== rplL (50S ribosomal subunit protein L7/L12), Salmonella enterica ==

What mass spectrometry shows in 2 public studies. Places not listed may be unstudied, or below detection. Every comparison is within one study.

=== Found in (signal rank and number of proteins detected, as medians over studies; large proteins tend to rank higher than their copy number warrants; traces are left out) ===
- cultured cells  rank 100 of 1600 (2 studies, 72 to 140)

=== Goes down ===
- 1 mM indole vs mock — Salmonella enterica serovar Typhimurium SL1344 cultures grown in LB 0.3 M NaCl for 4 h — 1.4-fold (n=4)
- 0.25 mM 7-methylindole vs mock — Salmonella enterica serovar Typhimurium SL1344 cultures grown in LB 0.3 M NaCl for 4 h — 1.3-fold (n=4)